Arabidopsis thaliana Glucosidase 2 subunit beta (PSL4)

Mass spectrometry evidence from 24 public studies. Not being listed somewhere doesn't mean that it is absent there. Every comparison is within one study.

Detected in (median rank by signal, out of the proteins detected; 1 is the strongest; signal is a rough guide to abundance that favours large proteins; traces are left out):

- cell suspension culture — #880 of 4800 (1 study)
- leaf epidermis (Arabidopsis thaliana with Fusarium graminearum) — #1100 of 3600 (1 study)
- leaf epidermis — #1200 of 3700 (1 study)
- mature pollen — #1600 of 3700 (1 study)
- root — #2300 of 6600 (5 studies, 1800 to 5000)
- seedling — #2000 of 5200 (10 studies, middle half 1100 to 2800)
- whole plant — #2200 of 4900 (3 studies, 1700 to 2800)
- leaf — #2000 of 3800 (2 studies, 1800 to 2200)
- shoot — #2600 of 5300 (2 studies, 2200 to 2900)
- seed — #4600 of 7800 (1 study)

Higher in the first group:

- snap33-1 mutant vs wild type — 12-day-old Arabidopsis thaliana seedlings — 2.4x (n=3)

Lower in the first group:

- 24 h white light vs 0 h (etiolated) — whole seedlings of Arabidopsis thaliana Col-0 grown 3 days in the dark — 1.8x (n=3)
- 48 h white light vs 0 h (etiolated) — whole seedlings of Arabidopsis thaliana Col-0 grown 3 days in the dark — 2.6x (n=3)
- 72 h white light vs 0 h (etiolated) — whole seedlings of Arabidopsis thaliana Col-0 grown 3 days in the dark — 2.3x (n=3)
- 96 h white light vs 0 h (etiolated) — whole seedlings of Arabidopsis thaliana Col-0 grown 3 days in the dark — 3x (n=3)
- nitrogen starvation vs control with nitrogen — Arabidopsis thaliana Col-0 plants — 1.5x (n=4)